Gallus gallus COPB2, Coatomer subunit beta'

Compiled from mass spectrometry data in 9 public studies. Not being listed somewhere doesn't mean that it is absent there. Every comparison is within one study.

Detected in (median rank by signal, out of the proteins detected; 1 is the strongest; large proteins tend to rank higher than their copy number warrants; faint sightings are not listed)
  bursa of Fabricius (Gallus gallus with Reticuloendotheliosis virus) [no. 120 of 5600 (1 study)]
  embryonic fibroblasts [no. 110 of 2300 (1 study)]
  midbrain [no. 330 of 5800 (1 study)]
  brain [no. 470 of 6300 (1 study)]
  DT40 cells [no. 460 of 5100 (2 studies, 320 to 610)]
  chondrogenic micromass culture [no. 880 of 5900 (1 study)]
  liver [no. 840 of 3300 (2 studies, 770 to 920)]
  skeletal muscle [no. 680 of 1000 (1 study)]

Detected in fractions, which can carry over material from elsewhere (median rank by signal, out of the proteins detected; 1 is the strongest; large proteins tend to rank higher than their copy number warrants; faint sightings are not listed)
  DT40 cells, chromatin [no. 580 of 4200 (1 study)]

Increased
  day 15 vs day 1 of chondrogenic culture, in chondrogenic micromass cultures from chicken embryonic limb bud chondroprogenitor cells: 2.3× (n=3)
  day 6 vs day 1 of chondrogenic culture, in chondrogenic micromass cultures from chicken embryonic limb bud chondroprogenitor cells: 2.5× (n=3)